Title: PA1969 (Peptidase inhibitor I78 family protein) in Pseudomonas aeruginosa

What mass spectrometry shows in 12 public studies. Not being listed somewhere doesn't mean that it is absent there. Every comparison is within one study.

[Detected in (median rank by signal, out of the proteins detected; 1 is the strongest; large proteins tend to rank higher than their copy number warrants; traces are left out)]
- cultured cells (Pseudomonas aeruginosa with Pseudomonas phage WCHPA-P1); no. 720 of 3400 (1 study)
- cultured cells; no. 800 of 2800 (9 studies, middle half 540 to 1000)
- cultured cells (Pseudomonas aeruginosa with Pseudomonas phage phiKZ); no. 890 of 3300 (1 study)
- intracellular in epithelial cells (Pseudomonas aeruginosa with Homo sapiens); no. 1800 of 4200 (1 study)

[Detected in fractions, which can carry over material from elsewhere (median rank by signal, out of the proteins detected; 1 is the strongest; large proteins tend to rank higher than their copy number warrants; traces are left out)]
- cultured cells, membranes; no. 76 of 430 (1 study)
- cultured cells, extracellular vesicles; no. 160 of 1500 (2 studies, 120 to 190)

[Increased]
- Pseudomonas aeruginosa clinical isolate LESB58 grown in cation-adjusted Mueller-Hinton broth; carbenicillin (4 h) vs untreated 4 h control: 2.6× (n=4)